**SAUSA300_0637 Dihydroxyacetone kinase, DhaL subunit, Staphylococcus aureus**

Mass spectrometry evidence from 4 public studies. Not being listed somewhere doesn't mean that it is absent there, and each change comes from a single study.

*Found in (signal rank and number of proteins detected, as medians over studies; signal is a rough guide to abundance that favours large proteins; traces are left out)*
• cultured cells | #620 of 1700 (4 studies, 510 to 940)

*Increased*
• 6 h vs 3 h of growth — cells of Staphylococcus aureus USA300 LAC grown in TSB — 6× (n=4)
• 16 h vs 3 h of growth — cells of Staphylococcus aureus USA300 LAC grown in TSB — 9× (n=4)
• 16 h vs 3 h of growth — secreted proteins from Staphylococcus aureus USA300 LAC cultures grown in TSB — 3.1× (n=4)

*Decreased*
• 500 µM 2,2-dipyridyl (6 h) vs untreated — Staphylococcus aureus USA300 LAC wild-type cells grown in TSB — 3× (n=3)